**Danio rerio msi1a – Uncharacterized protein LOC503755**

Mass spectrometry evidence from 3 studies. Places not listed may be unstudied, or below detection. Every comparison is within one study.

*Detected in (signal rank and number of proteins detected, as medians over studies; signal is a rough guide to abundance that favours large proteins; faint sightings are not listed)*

* eye — #1400 of 2700 (1 study)
* larva — #3700 of 6000 (1 study)
* larval trunk — #4600 of 6800 (1 study)